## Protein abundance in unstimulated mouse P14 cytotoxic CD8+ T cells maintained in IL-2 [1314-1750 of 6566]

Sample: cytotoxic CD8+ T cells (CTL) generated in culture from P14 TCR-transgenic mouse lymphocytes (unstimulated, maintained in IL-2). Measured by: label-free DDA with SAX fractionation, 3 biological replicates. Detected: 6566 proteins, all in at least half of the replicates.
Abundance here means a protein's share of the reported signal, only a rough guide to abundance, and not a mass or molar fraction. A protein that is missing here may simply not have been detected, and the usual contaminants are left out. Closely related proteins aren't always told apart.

1314. Stk4, Serine/threonine-protein kinase 4; 87 ppm
1315. Gna13, Guanine nucleotide-binding protein subunit alpha-13; 87 ppm
1316. Thop1, Thimet oligopeptidase; 87 ppm
1317. Itgb7, Integrin beta-7; 87 ppm
1318. Lman1, Protein ERGIC-53; 87 ppm
1319. Vapa, Vesicle-associated membrane protein-associated protein A; 87 ppm
1320. Snx6, Sorting nexin-6; 87 ppm
1321. Ankrd17, Ankyrin repeat domain-containing protein 17; 87 ppm
1322. Far1, Fatty acyl-CoA reductase 1; 87 ppm
1323. Lamtor5, Ragulator complex protein LAMTOR5; 86 ppm
1324. Pxn, Paxillin; 86 ppm
1325. Smarce1, SWI/SNF-related matrix-associated actin-dependent regulator of chromatin subfamily E member 1; 86 ppm
1326. Polr2c, DNA-directed RNA polymerase II subunit RPB3; 86 ppm
1327. Mtdh, Protein LYRIC; 86 ppm
1328. Kif4, Chromosome-associated kinesin KIF4; 86 ppm
1329. Sod2, Superoxide dismutase [Mn], mitochondrial; 85 ppm
1330. Ubap2, Ubiquitin-associated protein 2; 85 ppm
1331. Lsm2, U6 snRNA-associated Sm-like protein LSm2; 85 ppm
1332. Rprd1b, Regulation of nuclear pre-mRNA domain-containing protein 1B; 85 ppm
1333. Ubqln1, Ubiquilin-1; 85 ppm
1334. Rbm10, RNA-binding protein 10; 85 ppm
1335. Naa10, N-alpha-acetyltransferase 10; 85 ppm
1336. Gpx1, Glutathione peroxidase 1; 85 ppm
1337. P4ha1, Prolyl 4-hydroxylase subunit alpha-1; 85 ppm
1338. Nup62, Nuclear pore glycoprotein p62; 85 ppm
1339. Ndufa8, NADH dehydrogenase [ubiquinone] 1 alpha subcomplex subunit 8; 85 ppm
1340. Clint1, Clathrin interactor 1; 85 ppm
1341. Cstf1, Cleavage stimulation factor subunit 1; 85 ppm
1342. Sec23ip, SEC23-interacting protein; 84 ppm
1343. Cd8b, T-cell surface glycoprotein CD8 beta chain; 84 ppm
1344. Gapvd1, GTPase-activating protein and VPS9 domain-containing protein 1; 84 ppm
1345. Pld3, 5'-3' exonuclease PLD3; 84 ppm
1346. Pafah1b2, Platelet-activating factor acetylhydrolase IB subunit alpha2; 84 ppm
1347. Acp5, Tartrate-resistant acid phosphatase type 5; 83 ppm
1348. Rpl35, Large ribosomal subunit protein uL29; 83 ppm
1349. Dync1i2, Cytoplasmic dynein 1 intermediate chain 2; 83 ppm
1350. Chchd3, MICOS complex subunit Mic19; 83 ppm
1351. Satb1, DNA-binding protein SATB1; 83 ppm
1352. Gatd3, Glutamine amidotransferase-like class 1 domain-containing protein 3, mitochondrial; 83 ppm
1353. Ranbp3, Ran-binding protein 3; 83 ppm
1354. Luc7l3, Luc7-like protein 3; 83 ppm
1355. Pc, Pyruvate carboxylase, mitochondrial; 82 ppm
1356. Ahctf1, Protein ELYS; 82 ppm
1357. Mthfd2, Bifunctional methylenetetrahydrofolate dehydrogenase/cyclohydrolase, mitochondrial; 81 ppm
1358. Mov10, Putative helicase MOV-10; 81 ppm
1359. Aqr, RNA helicase aquarius; 81 ppm
1360. Rdh14, Retinol dehydrogenase 14; 81 ppm
1361. Rfc2, Replication factor C subunit 2; 81 ppm
1362. Prrc2a, Protein PRRC2A; 81 ppm
1363. Rab18, Ras-related protein Rab-18; 81 ppm
1364. Emc1, ER membrane protein complex subunit 1; 81 ppm
1365. Tulp3, Tubby-related protein 3; 80 ppm
1366. Clptm1, Putative lipid scramblase CLPTM1; 80 ppm
1367. Ssr1, Translocon-associated protein subunit alpha; 80 ppm
1368. Oga, Protein O-GlcNAcase; 80 ppm
1369. Sf3b6, Splicing factor 3B subunit 6; 80 ppm
1370. Agps, Alkyldihydroxyacetonephosphate synthase, peroxisomal; 80 ppm
1371. Aak1, AP2-associated protein kinase 1; 80 ppm
1372. Ube3a, Ubiquitin-protein ligase E3A; 79 ppm
1373. Ppp6c, Serine/threonine-protein phosphatase 6 catalytic subunit; 79 ppm
1374. Nle1, Notchless protein homolog 1; 79 ppm
1375. Rela, Transcription factor p65; 79 ppm
1376. Tsfm, Elongation factor Ts, mitochondrial; 79 ppm
1377. Rap1a, Ras-related protein Rap-1A; 79 ppm
1378. Itpr3, Inositol 1,4,5-trisphosphate-gated calcium channel ITPR3; 79 ppm
1379. Pitpnb, Phosphatidylinositol transfer protein beta isoform; 79 ppm
1380. Prps2, Ribose-phosphate pyrophosphokinase 2; 79 ppm
1381. Cdc40, Pre-mRNA-processing factor 17; 79 ppm
1382. Glo1, Lactoylglutathione lyase; 78 ppm
1383. Bcat2, Branched-chain-amino-acid aminotransferase, mitochondrial; 78 ppm
1384. Ubash3a, Ubiquitin-associated and SH3 domain-containing protein A; 78 ppm
1385. Dnajb1, DnaJ homolog subfamily B member 1; 78 ppm
1386. Fxr1, RNA-binding protein FXR1; 78 ppm
1387. Trim23, E3 ubiquitin-protein ligase TRIM23; 78 ppm
1388. Ndufs3, NADH dehydrogenase [ubiquinone] iron-sulfur protein 3, mitochondrial; 78 ppm
1389. Ccar1, Cell division cycle and apoptosis regulator protein 1; 78 ppm
1390. Crkl, Crk-like protein; 78 ppm
1391. Elob, Elongin-B; 77 ppm
1392. Ctsb, Cathepsin B; 77 ppm
1393. Rps27, Small ribosomal subunit protein eS27; 77 ppm
1394. Dhfr, Dihydrofolate reductase; 77 ppm
1395. Tm9sf3, Transmembrane 9 superfamily member 3; 77 ppm
1396. Sap18, Histone deacetylase complex subunit SAP18; 77 ppm
1397. Pnkp, Bifunctional polynucleotide phosphatase/kinase; 77 ppm
1398. Snrpg, Small nuclear ribonucleoprotein G; 77 ppm
1399. Bin1, Myc box-dependent-interacting protein 1; 77 ppm
1400. Pcnp, PEST proteolytic signal-containing nuclear protein; 77 ppm
1401. Zc3h15, Zinc finger CCCH domain-containing protein 15; 77 ppm
1402. Ppp6r3, Serine/threonine-protein phosphatase 6 regulatory subunit 3; 77 ppm
1403. Eif2b5, Translation initiation factor eIF2B subunit epsilon; 76 ppm
1404. Myo9b, Unconventional myosin-IXb; 76 ppm
1405. Tm9sf2, Transmembrane 9 superfamily member 2; 76 ppm
1406. Nubp2, Cytosolic Fe-S cluster assembly factor NUBP2; 76 ppm
1407. Tnfrsf9, Tumor necrosis factor receptor superfamily member 9; 76 ppm
1408. Rpia, Ribose-5-phosphate isomerase; 76 ppm
1409. Suclg1, Succinate--CoA ligase [ADP/GDP-forming] subunit alpha, mitochondrial; 76 ppm
1410. Ube2m, NEDD8-conjugating enzyme Ubc12; 76 ppm
1411. Iars2, Isoleucine--tRNA ligase, mitochondrial; 76 ppm
1412. Rap1gds1, Rap1 GTPase-GDP dissociation stimulator 1; 76 ppm
1413. Grwd1, Glutamate-rich WD repeat-containing protein 1; 75 ppm
1414. Fen1, Flap endonuclease 1; 75 ppm
1415. Gnpda1, Glucosamine-6-phosphate deaminase 1; 75 ppm
1416. Sf3b4, Splicing factor 3B subunit 4; 75 ppm
1417. Vps29, Vacuolar protein sorting-associated protein 29; 75 ppm
1418. Slc1a5, Neutral amino acid transporter B(0); 75 ppm
1419. Eif3k, Eukaryotic translation initiation factor 3 subunit K; 74 ppm
1420. Kif2a, Kinesin-like protein KIF2A; 74 ppm
1421. Nudcd1, NudC domain-containing protein 1; 74 ppm
1422. Acp1, Low molecular weight phosphotyrosine protein phosphatase; 74 ppm
1423. Tcof1, Treacle protein; 74 ppm
1424. Cd44, CD44 antigen; 74 ppm
1425. Cpsf3, Cleavage and polyadenylation specificity factor subunit 3; 74 ppm
1426. Ppp4c, Serine/threonine-protein phosphatase 4 catalytic subunit; 74 ppm
1427. Rad21, Double-strand-break repair protein rad21 homolog; 74 ppm
1428. Rnmt, mRNA cap guanine-N(7) methyltransferase; 74 ppm
1429. Rnf213, E3 ubiquitin-protein ligase RNF213; 74 ppm
1430. Nosip, Nitric oxide synthase-interacting protein; 74 ppm
1431. Snx1, Sorting nexin-1; 74 ppm
1432. Aacs, Acetoacetyl-CoA synthetase; 74 ppm
1433. Atp5mk, ATP synthase F(0) complex subunit k, mitochondrial; 74 ppm
1434. Ythdf2, YTH domain-containing family protein 2; 74 ppm
1435. Nufip2, FMR1-interacting protein NUFIP2; 73 ppm
1436. Wdr77, Methylosome protein WDR77; 73 ppm
1437. Pitpna, Phosphatidylinositol transfer protein alpha isoform; 73 ppm
1438. Nol6, Nucleolar protein 6; 73 ppm
1439. Tmed9, Transmembrane emp24 domain-containing protein 9; 73 ppm
1440. Nt5c3b, 7-methylguanosine phosphate-specific 5'-nucleotidase; 73 ppm
1441. Gak, Cyclin-G-associated kinase; 73 ppm
1442. Atp13a1, Endoplasmic reticulum transmembrane helix translocase; 73 ppm
1443. Ctsw, Cathepsin W; 73 ppm
1444. Gnas, Guanine nucleotide-binding protein G(s) subunit alpha isoforms short; 73 ppm
1445. Jak3, Tyrosine-protein kinase JAK3; 73 ppm
1446. Ddx47, Probable ATP-dependent RNA helicase DDX47; 73 ppm
1447. Sgta, Small glutamine-rich tetratricopeptide repeat-containing protein alpha; 72 ppm
1448. Ybx3, Y-box-binding protein 3; 72 ppm
1449. Mvd, Diphosphomevalonate decarboxylase; 72 ppm
1450. Ly9, T-lymphocyte surface antigen Ly-9; 72 ppm
1451. Tbcd, Tubulin-specific chaperone D; 72 ppm
1452. Strn, Striatin; 72 ppm
1453. Ndufs2, NADH dehydrogenase [ubiquinone] iron-sulfur protein 2, mitochondrial; 72 ppm
1454. Pola1, DNA polymerase alpha catalytic subunit; 72 ppm
1455. Nup107, Nuclear pore complex protein Nup107; 72 ppm
1456. Skp1, S-phase kinase-associated protein 1; 71 ppm
1457. Rigi, Antiviral innate immune response receptor RIG-I; 71 ppm
1458. Aatf, Protein AATF; 71 ppm
1459. Gtf2i, General transcription factor II-I; 71 ppm
1460. Srsf9, Serine/arginine-rich splicing factor 9; 71 ppm
1461. Rps6ka3, Ribosomal protein S6 kinase alpha-3; 71 ppm
1462. Cul4b, Cullin-4B; 71 ppm
1463. Larp4, La-related protein 4; 71 ppm
1464. Degs1, Sphingolipid delta(4)-desaturase DES1; 71 ppm
1465. Pde12, 2',5'-phosphodiesterase 12; 71 ppm
1466. Ppp5c, Serine/threonine-protein phosphatase 5; 71 ppm
1467. Exosc10, Exosome complex component 10; 71 ppm
1468. Tomm22, Mitochondrial import receptor subunit TOM22 homolog; 71 ppm
1469. Ppp1r14b, Protein phosphatase 1 regulatory subunit 14B; 71 ppm
1470. Hmgb3, High mobility group protein B3; 70 ppm
1471. Elp2, Elongator complex protein 2; 70 ppm
1472. Cox7a2, Cytochrome c oxidase subunit 7A2, mitochondrial; 70 ppm
1473. Dglucy, D-glutamate cyclase, mitochondrial; 70 ppm
1474. Pdlim2, PDZ and LIM domain protein 2; 70 ppm
1475. Plrg1, Pleiotropic regulator 1; 70 ppm
1476. Mapk14, Mitogen-activated protein kinase 14; 70 ppm
1477. Tmx1, Thioredoxin-related transmembrane protein 1; 70 ppm
1478. Phf6, PHD finger protein 6; 70 ppm
1479. Rrp9, U3 small nucleolar RNA-interacting protein 2; 70 ppm
1480. Pfdn6, Prefoldin subunit 6; 70 ppm
1481. Dynlrb1, Dynein light chain roadblock-type 1; 70 ppm
1482. Clip1, CAP-Gly domain-containing linker protein 1; 70 ppm
1483. Mbd2, Methyl-CpG-binding domain protein 2; 70 ppm
1484. Arf4, ADP-ribosylation factor 4; 70 ppm
1485. Sf3b5, Splicing factor 3B subunit 5; 70 ppm
1486. Ube2s, Ubiquitin-conjugating enzyme E2 S; 70 ppm
1487. Ube2o, (E3-independent) E2 ubiquitin-conjugating enzyme UBE2O; 70 ppm
1488. Ngly1, Peptide-N(4)-(N-acetyl-beta-glucosaminyl)asparagine amidase; 69 ppm
1489. Tubg1/Tubg2, Tubulin gamma-1 chain; 69 ppm
1490. Tnfrsf8, Tumor necrosis factor receptor superfamily member 8; 69 ppm
1491. Plcg2, 1-phosphatidylinositol 4,5-bisphosphate phosphodiesterase gamma-2; 69 ppm
1492. Baz1a, Bromodomain adjacent to zinc finger domain protein 1A; 69 ppm
1493. Rab21, Ras-related protein Rab-21; 69 ppm
1494. Ppig, Peptidyl-prolyl cis-trans isomerase G; 69 ppm
1495. Usp25, Ubiquitin carboxyl-terminal hydrolase 25; 69 ppm
1496. Aco1, Cytoplasmic aconitate hydratase; 69 ppm
1497. Dad1, Dolichyl-diphosphooligosaccharide--protein glycosyltransferase subunit DAD1; 68 ppm
1498. Sec61a1, Protein transport protein Sec61 subunit alpha isoform 1; 68 ppm
1499. Arih1, E3 ubiquitin-protein ligase ARIH1; 68 ppm
1500. Atxn10, Ataxin-10; 68 ppm
1501. Lrch4, Leucine-rich repeat and calponin homology domain-containing protein 4; 68 ppm
1502. Arpp19, cAMP-regulated phosphoprotein 19; 68 ppm
1503. Timm50, Mitochondrial import inner membrane translocase subunit TIM50; 68 ppm
1504. Bud31, Protein BUD31 homolog; 68 ppm
1505. Mdn1, Midasin; 67 ppm
1506. Ogfr, Opioid growth factor receptor; 67 ppm
1507. Eif1ax, Eukaryotic translation initiation factor 1A, X-chromosomal; 67 ppm
1508. Utp14a, U3 small nucleolar RNA-associated protein 14 homolog A; 67 ppm
1509. Nup88, Nuclear pore complex protein Nup88; 67 ppm
1510. Tradd, Tumor necrosis factor receptor type 1-associated DEATH domain protein; 67 ppm
1511. Cyb5r3, NADH-cytochrome b5 reductase 3; 67 ppm
1512. Phf5a, PHD finger-like domain-containing protein 5A; 67 ppm
1513. Safb, Scaffold attachment factor B1; 67 ppm
1514. Frmd8, FERM domain-containing protein 8; 67 ppm
1515. Gemin5, Gem-associated protein 5; 66 ppm
1516. Foxk1, Forkhead box protein K1; 66 ppm
1517. Prrc1, Protein PRRC1; 66 ppm
1518. Atrx, Transcriptional regulator ATRX; 66 ppm
1519. Ptpn7, Tyrosine-protein phosphatase non-receptor type 7; 66 ppm
1520. Thoc2, THO complex subunit 2; 66 ppm
1521. Smarcd2, SWI/SNF-related matrix-associated actin-dependent regulator of chromatin subfamily D member 2; 66 ppm
1522. Myh14, Myosin-14; 66 ppm
1523. Sema4a, Semaphorin-4A; 66 ppm
1524. Prkacb, cAMP-dependent protein kinase catalytic subunit beta; 66 ppm
1525. Sf3a2, Splicing factor 3A subunit 2; 66 ppm
1526. Snrpb2, U2 small nuclear ribonucleoprotein B''; 65 ppm
1527. Gmds, GDP-mannose 4,6 dehydratase; 65 ppm
1528. Rras2, Ras-related protein R-Ras2; 65 ppm
1529. Gfm1, Elongation factor G, mitochondrial; 65 ppm
1530. Bms1, BMS1 homolog, ribosome assembly protein (Yeast); 65 ppm
1531. Ethe1, Persulfide dioxygenase ETHE1, mitochondrial; 65 ppm
1532. Sipa1, Signal-induced proliferation-associated protein 1; 65 ppm
1533. Prpsap1, Phosphoribosyl pyrophosphate synthase-associated protein 1; 64 ppm
1534. Hat1, Histone acetyltransferase type B catalytic subunit; 64 ppm
1535. Apbb1ip, Amyloid beta A4 precursor protein-binding family B member 1-interacting protein; 64 ppm
1536. Uba3, NEDD8-activating enzyme E1 catalytic subunit; 64 ppm
1537. Gatad2a, Transcriptional repressor p66 alpha; 64 ppm
1538. Tbcb, Tubulin-folding cofactor B; 64 ppm
1539. Pmpca, Mitochondrial-processing peptidase subunit alpha; 64 ppm
1540. Wdr46, WD repeat-containing protein 46; 64 ppm
1541. Comt, Catechol O-methyltransferase; 64 ppm
1542. Usp10, Ubiquitin carboxyl-terminal hydrolase 10; 64 ppm
1543. Lrrc40, Leucine-rich repeat-containing protein 40; 64 ppm
1544. Parvg, Gamma-parvin; 63 ppm
1545. Mta1, Metastasis-associated protein MTA1; 63 ppm
1546. Tbc1d15, TBC1 domain family member 15; 63 ppm
1547. Mphosph10, U3 small nucleolar ribonucleoprotein protein MPP10; 63 ppm
1548. Ap3b1, AP-3 complex subunit beta-1; 63 ppm
1549. Elp1, Elongator complex protein 1; 63 ppm
1550. Grpel1, GrpE protein homolog 1, mitochondrial; 63 ppm
1551. Ilk, Scaffold protein ILK; 63 ppm
1552. Camk4, Calcium/calmodulin-dependent protein kinase type IV; 63 ppm
1553. Pi4ka, Phosphatidylinositol 4-kinase alpha; 63 ppm
1554. Kbtbd11, Kelch repeat and BTB domain-containing protein 11; 63 ppm
1555. Mlec, Malectin; 63 ppm
1556. Faf2, FAS-associated factor 2; 63 ppm
1557. Ap1m1, AP-1 complex subunit mu-1; 63 ppm
1558. Lmnb2, Lamin-B2; 62 ppm
1559. Srsf11, Serine and arginine-rich splicing factor 11; 62 ppm
1560. Rab35, Ras-related protein Rab-35; 62 ppm
1561. Stx7, Syntaxin-7; 62 ppm
1562. Tmed7, Transmembrane emp24 domain-containing protein 7; 62 ppm
1563. Ddx54, ATP-dependent RNA helicase DDX54; 62 ppm
1564. Nutf2, Nuclear transport factor 2; 62 ppm
1565. Hells, Lymphocyte-specific helicase; 62 ppm
1566. Emg1, Ribosomal RNA small subunit methyltransferase NEP1; 62 ppm
1567. Cbfb, Core-binding factor subunit beta; 62 ppm
1568. Wapl, Wings apart-like protein homolog; 62 ppm
1569. Ctps2, CTP synthase 2; 62 ppm
1570. Nedd8, Ubiquitin-like protein NEDD8; 62 ppm
1571. Cyp51a1, Lanosterol 14-alpha demethylase; 62 ppm
1572. Nup160, Nuclear pore complex protein Nup160; 62 ppm
1573. Heatr3, HEAT repeat-containing protein 3; 62 ppm
1574. Atad1, Outer mitochondrial transmembrane helix translocase; 62 ppm
1575. Git2, ARF GTPase-activating protein GIT2; 61 ppm
1576. Cbl, E3 ubiquitin-protein ligase CBL; 61 ppm
1577. Srp9, Signal recognition particle 9 kDa protein; 61 ppm
1578. Exosc4, Exosome complex component RRP41; 61 ppm
1579. Snrpe, Small nuclear ribonucleoprotein E; 61 ppm
1580. Gsk3b, Glycogen synthase kinase-3 beta; 61 ppm
1581. Sltm, SAFB-like transcription modulator; 61 ppm
1582. Mrpl37, Large ribosomal subunit protein mL37; 61 ppm
1583. Ndufb10, NADH dehydrogenase [ubiquinone] 1 beta subcomplex subunit 10; 61 ppm
1584. Mre11, Double-strand break repair protein MRE11; 61 ppm
1585. Srp14, Signal recognition particle 14 kDa protein; 61 ppm
1586. Slc2a1, Solute carrier family 2, facilitated glucose transporter member 1; 61 ppm
1587. Ppme1, Protein phosphatase methylesterase 1; 61 ppm
1588. Osbpl8, Oxysterol-binding protein-related protein 8; 61 ppm
1589. Ciapin1, Anamorsin; 61 ppm
1590. Jak1, Tyrosine-protein kinase JAK1; 61 ppm
1591. Cpsf1, Cleavage and polyadenylation specificity factor subunit 1; 60 ppm
1592. Wdr5, WD repeat-containing protein 5; 60 ppm
1593. Pfdn5, Prefoldin subunit 5; 60 ppm
1594. Ppp1r18, Phostensin; 60 ppm
1595. Sms, Spermine synthase; 60 ppm
1596. Snrpc, U1 small nuclear ribonucleoprotein C; 60 ppm
1597. Nrbp1, Nuclear receptor-binding protein; 60 ppm
1598. Fau, Ubiquitin-like FUBI-ribosomal protein eS30 fusion protein; 60 ppm
1599. Tbl2, Transducin beta-like protein 2; 60 ppm
1600. Ppp2r5d, Serine/threonine-protein phosphatase 2A 56 kDa regulatory subunit; 60 ppm
1601. Idh2, Isocitrate dehydrogenase [NADP], mitochondrial; 60 ppm
1602. Dpy30, Protein dpy-30 homolog; 60 ppm
1603. Usp47, Ubiquitin carboxyl-terminal hydrolase 47; 60 ppm
1604. Nemf, Ribosome quality control complex subunit NEMF; 60 ppm
1605. Npc2, NPC intracellular cholesterol transporter 2; 60 ppm
1606. Rfc5, Replication factor C subunit 5; 60 ppm
1607. Aaas, Aladin; 60 ppm
1608. Smap2, Stromal membrane-associated protein 2; 60 ppm
1609. Srp19, Signal recognition particle 19 kDa protein; 59 ppm
1610. Ndufa9, NADH dehydrogenase [ubiquinone] 1 alpha subcomplex subunit 9, mitochondrial; 59 ppm
1611. Polr1a, DNA-directed RNA polymerase I subunit RPA1; 59 ppm
1612. Tle3, Transducin-like enhancer protein 3; 59 ppm
1613. Gorasp2, Golgi reassembly-stacking protein 2; 59 ppm
1614. Irf2bp2, Interferon regulatory factor 2-binding protein 2; 59 ppm
1615. Smarcb1, SWI/SNF-related matrix-associated actin-dependent regulator of chromatin subfamily B member 1; 59 ppm
1616. Abr, Active breakpoint cluster region-related protein; 59 ppm
1617. Bicra, BRD4-interacting chromatin-remodeling complex-associated protein; 59 ppm
1618. Stt3a, Dolichyl-diphosphooligosaccharide--protein glycosyltransferase subunit STT3A; 59 ppm
1619. Eps15, Epidermal growth factor receptor substrate 15; 59 ppm
1620. Pop1, Processing of precursor 1, ribonuclease P/MRP family, (S. cerevisiae); 59 ppm
1621. M6pr, Cation-dependent mannose-6-phosphate receptor; 59 ppm
1622. Cstf2, Cleavage stimulation factor subunit 2; 59 ppm
1623. Sbno1, Protein strawberry notch homolog 1; 59 ppm
1624. Kdm3a, Lysine-specific demethylase 3A; 59 ppm
1625. Ufd1, Ubiquitin recognition factor in ER-associated degradation protein 1; 59 ppm
1626. Cul3, Cullin-3; 58 ppm
1627. Trmt112, Multifunctional methyltransferase subunit TRM112-like protein; 58 ppm
1628. Rfc4, Replication factor C subunit 4; 58 ppm
1629. Tmem43, Transmembrane protein 43; 58 ppm
1630. Gps1, COP9 signalosome complex subunit 1; 58 ppm
1631. Samm50, Sorting and assembly machinery component 50 homolog; 58 ppm
1632. Cyc1, Cytochrome c1, heme protein, mitochondrial; 58 ppm
1633. Eif2d, Eukaryotic translation initiation factor 2D; 58 ppm
1634. Sh3glb1, Endophilin-B1; 58 ppm
1635. Ablim1, Actin-binding LIM protein 1; 58 ppm
1636. Commd3, COMM domain-containing protein 3; 58 ppm
1637. Mlkl, Mixed lineage kinase domain-like protein; 58 ppm
1638. Trip13, Pachytene checkpoint protein 2 homolog; 58 ppm
1639. Myef2, Myelin expression factor 2; 58 ppm
1640. Clns1a, Methylosome subunit pICln; 58 ppm
1641. Adprh, ADP-ribosylhydrolase ARH1; 57 ppm
1642. Cops8, COP9 signalosome complex subunit 8; 57 ppm
1643. Rbm22, Pre-mRNA-splicing factor RBM22; 57 ppm
1644. Nop9, Nucleolar protein 9; 57 ppm
1645. Cwf19l1, CWF19-like protein 1; 57 ppm
1646. Eloa, Elongin-A; 57 ppm
1647. Pole3, DNA polymerase epsilon subunit 3; 57 ppm
1648. Ufl1, E3 UFM1-protein ligase 1; 57 ppm
1649. Dstn, Destrin; 57 ppm
1650. Prpsap2, Phosphoribosyl pyrophosphate synthase-associated protein 2; 57 ppm
1651. Spcs2, Signal peptidase complex subunit 2; 57 ppm
1652. Ric8a, Chaperone Ric-8A; 57 ppm
1653. Clta, Clathrin light chain A; 57 ppm
1654. Mtch2, Mitochondrial carrier homolog 2; 57 ppm
1655. Rrs1, Ribosome biogenesis regulatory protein homolog; 57 ppm
1656. Jund, Transcription factor JunD; 57 ppm
1657. Ppih, Peptidyl-prolyl cis-trans isomerase H; 57 ppm
1658. Xpo5, Exportin-5; 57 ppm
1659. Nsd2, Histone-lysine N-methyltransferase NSD2; 57 ppm
1660. Copg2, Coatomer subunit gamma-2; 56 ppm
1661. Arid1a, AT-rich interactive domain-containing protein 1A; 56 ppm
1662. Cul1, Cullin-1; 56 ppm
1663. Kifc1, Kinesin-like protein KIFC1; 56 ppm
1664. Arhgap4, Rho GTPase activating protein 4; 56 ppm
1665. Pwp1, Periodic tryptophan protein 1 homolog; 56 ppm
1666. Rnaseh2a, Ribonuclease H2 subunit A; 56 ppm
1667. Ebna1bp2, Probable rRNA-processing protein EBP2; 56 ppm
1668. Nras, GTPase NRas; 56 ppm
1669. Ppp1cc, Serine/threonine-protein phosphatase PP1-gamma catalytic subunit; 56 ppm
1670. Atp2b4, Plasma membrane calcium-transporting ATPase 4; 56 ppm
1671. Mycbp, c-Myc-binding protein; 56 ppm
1672. Arhgap30, Rho GTPase-activating protein 30; 56 ppm
1673. Gpx4, Phospholipid hydroperoxide glutathione peroxidase GPX4; 56 ppm
1674. Hmbs, Porphobilinogen deaminase; 56 ppm
1675. Tsr1, Pre-rRNA-processing protein TSR1 homolog; 56 ppm
1676. Arfip1, Arfaptin-1; 56 ppm
1677. Dctn4, Dynactin subunit 4; 55 ppm
1678. Rpa3, Replication protein A 14 kDa subunit; 55 ppm
1679. Akap8, A-kinase anchor protein 8; 55 ppm
1680. Tpm1, Tropomyosin alpha-1 chain; 55 ppm
1681. Mrpl12, Large ribosomal subunit protein bL12m; 55 ppm
1682. Selenoh, Selenoprotein H; 55 ppm
1683. Exosc7, Exosome complex exonuclease RRP42; 55 ppm
1684. Gimap9, GTPase IMAP family member 9; 55 ppm
1685. Vapb, Vesicle-associated membrane protein-associated protein B; 55 ppm
1686. Timm9, Mitochondrial import inner membrane translocase subunit Tim9; 55 ppm
1687. Itsn2, Intersectin-2; 55 ppm
1688. Apaf1, Apoptotic protease-activating factor 1; 55 ppm
1689. Ddx23, Probable ATP-dependent RNA helicase DDX23; 54 ppm
1690. Thumpd3, tRNA (guanine(6)-N(2))-methyltransferase THUMP3; 54 ppm
1691. Gabpa, GA-binding protein alpha chain; 54 ppm
1692. Psmg1, Proteasome assembly chaperone 1; 54 ppm
1693. Nsd3, Histone-lysine N-methyltransferase NSD3; 54 ppm
1694. Ik, Protein Red; 54 ppm
1695. Appl1, DCC-interacting protein 13-alpha; 54 ppm
1696. Zw10, Centromere/kinetochore protein zw10 homolog; 54 ppm
1697. Gimap8, GTPase IMAP family member 8; 54 ppm
1698. Prkcq, Protein kinase C theta type; 54 ppm
1699. Ctbp1, C-terminal-binding protein 1; 54 ppm
1700. Eci1, Enoyl-CoA delta isomerase 1, mitochondrial; 54 ppm
1701. Akt2, RAC-beta serine/threonine-protein kinase; 54 ppm
1702. Txndc17, Thioredoxin domain-containing protein 17; 54 ppm
1703. Rnf20, E3 ubiquitin-protein ligase BRE1A; 54 ppm
1704. Dtx3l, E3 ubiquitin-protein ligase DTX3L; 54 ppm
1705. Mtatp8, ATP synthase F(0) complex subunit 8; 54 ppm
1706. Cops2, COP9 signalosome complex subunit 2; 54 ppm
1707. Nup43, Nucleoporin Nup43; 54 ppm
1708. Dtymk, Thymidylate kinase; 53 ppm
1709. Rbm17, Splicing factor 45; 53 ppm
1710. Alad, Delta-aminolevulinic acid dehydratase; 53 ppm
1711. Samd9l, Sterile alpha motif domain-containing protein 9-like; 53 ppm
1712. Uba5, Ubiquitin-like modifier-activating enzyme 5; 53 ppm
1713. Xpot, Exportin-T; 53 ppm
1714. Ddx3y, ATP-dependent RNA helicase DDX3Y; 53 ppm
1715. Zpr1, Zinc finger protein ZPR1; 53 ppm
1716. Sacm1l, Phosphatidylinositol-3-phosphatase SAC1; 53 ppm
1717. Pmpcb, Mitochondrial-processing peptidase subunit beta; 53 ppm
1718. Vac14, Protein VAC14 homolog; 53 ppm
1719. Gpd1l, Glycerol-3-phosphate dehydrogenase 1-like protein; 53 ppm
1720. Rfc3, Replication factor C subunit 3; 53 ppm
1721. Pmm2, Phosphomannomutase 2; 53 ppm
1722. Rock1, Rho-associated protein kinase 1; 53 ppm
1723. Ccdc47, PAT complex subunit CCDC47; 53 ppm
1724. Csnk2a2, Casein kinase II subunit alpha'; 53 ppm
1725. Prim2, DNA primase large subunit; 53 ppm
1726. Rad50, DNA repair protein RAD50; 53 ppm
1727. Fis1, Mitochondrial fission 1 protein; 53 ppm
1728. Psmg3, Proteasome assembly chaperone 3; 52 ppm
1729. Efl1, Elongation factor-like GTPase 1; 52 ppm
1730. Wdr18, WD repeat-containing protein 18; 52 ppm
1731. Pacsin2, Protein kinase C and casein kinase substrate in neurons protein 2; 52 ppm
1732. Ptprcap, Protein tyrosine phosphatase receptor type C-associated protein; 52 ppm
1733. Nubp1, Cytosolic Fe-S cluster assembly factor NUBP1; 52 ppm
1734. Gar1, H/ACA ribonucleoprotein complex subunit 1; 52 ppm
1735. Ppp4r2, Serine/threonine-protein phosphatase 4 regulatory subunit 2; 52 ppm
1736. Nol11, Nucleolar protein 11; 52 ppm
1737. Ddx56, Probable ATP-dependent RNA helicase DDX56; 52 ppm
1738. Bcap31, B-cell receptor-associated protein 31; 52 ppm
1739. Gcat, 2-amino-3-ketobutyrate coenzyme A ligase, mitochondrial; 52 ppm
1740. Nsa2, Ribosome biogenesis protein NSA2 homolog; 52 ppm
1741. Igf2bp3, Insulin-like growth factor 2 mRNA-binding protein 3; 52 ppm
1742. Rbm15, RNA-binding protein 15; 52 ppm
1743. Eps15l1, Epidermal growth factor receptor substrate 15-like 1; 52 ppm
1744. Memo1, Protein MEMO1; 52 ppm
1745. Ints1, Integrator complex subunit 1; 52 ppm
1746. Ndufs6, NADH dehydrogenase [ubiquinone] iron-sulfur protein 6, mitochondrial; 51 ppm
1747. Sec23a, Protein transport protein Sec23A; 51 ppm
1748. Timm44, Mitochondrial import inner membrane translocase subunit TIM44; 51 ppm
1749. Oxsr1, Serine/threonine-protein kinase OSR1; 51 ppm
1750. Polr1c, DNA-directed RNA polymerases I and III subunit RPAC1; 51 ppm